Rattus norvegicus Ccdc43 – Coiled-coil domain-containing protein 43 [Q5BK07]

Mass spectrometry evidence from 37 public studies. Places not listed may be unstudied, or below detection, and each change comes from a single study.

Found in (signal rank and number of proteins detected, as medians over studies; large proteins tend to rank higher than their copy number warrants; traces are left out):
heart primordium: rank 2000 of 7200 (1 study)
C6 cells: rank 870 of 1300 (1 study)
primitive heart tube: rank 2000 of 7100 (1 study)
PC12 cells: rank 1400 of 3600 (3 studies, 930 to 1500)
submandibular gland: rank 2000 of 4700 (1 study)
INS-1 832/13 cells: rank 1600 of 3200 (1 study)
spinal cord: rank 2000 of 4900 (3 studies, 2000 to 3300)
skeletal muscle: rank 1900 of 3400 (1 study)
heart: rank 2800 of 6400 (3 studies, 2500 to 4000)
lateral septum: rank 2200 of 3800 (1 study)
liver: rank 2100 of 3400 (4 studies, 500 to 3500)
neurointermediate lobe of pituitary: rank 3200 of 7800 (1 study)
cultured neuronal cells: rank 3000 of 6300 (1 study)
kidney: rank 3300 of 7300 (3 studies, 2500 to 4600)
trigeminal ganglion: rank 2800 of 4800 (1 study)
heart left ventricle: rank 2400 of 3400 (1 study)
cerebellum molecular layer: rank 2900 of 5100 (1 study)
INS-1 cells: rank 3000 of 5000 (1 study)
hippocampus: rank 3900 of 8000 (3 studies, 2900 to 4100)
glomerulus: rank 3400 of 6200 (1 study)
cardiomyocytes: rank 3000 of 4700 (2 studies, 2700 to 3400)
right atrium: rank 3400 of 5700 (1 study)
lung: rank 3900 of 7600 (2 studies, 3000 to 4800)
cerebellar white matter: rank 3200 of 4900 (1 study)
cortical neurons: rank 3200 of 4700 (1 study)
kidney tubules: rank 3700 of 5900 (1 study)
left ventricle: rank 3600 of 5400 (1 study)
right ventricle: rank 3600 of 5300 (1 study)
left atrium: rank 3800 of 5600 (1 study)
NR8383 cells: rank 4100 of 6000 (1 study)
INS-1E cells: rank 5400 of 10000 (1 study)

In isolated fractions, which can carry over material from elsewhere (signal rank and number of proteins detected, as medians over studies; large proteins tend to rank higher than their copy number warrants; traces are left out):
INS-1E cells, cytoplasm: rank 2000 of 6800 (1 study)

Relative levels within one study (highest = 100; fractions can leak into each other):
skeletal muscle 100, kidney 86, lung 58, testis 36
fractions of INS-1E cells: cytoplasm 100, whole 19, membranes 2, nucleus 1

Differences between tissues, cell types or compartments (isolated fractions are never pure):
cytoplasm vs total lysate [Rattus norvegicus INS-1E cells]: 3.7-fold higher (n=3)
membrane fraction vs total lysate [Rattus norvegicus INS-1E cells]: 11-fold lower (n=3)
testis vs kidney [Rattus norvegicus]: 2.2-fold lower (n=4)

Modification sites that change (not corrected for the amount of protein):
T137 phosphorylation (Q5BK07): hyperosmotic stress vs untreated [differentiated rat L6 myotubes]: 1.6-fold lower (n=3)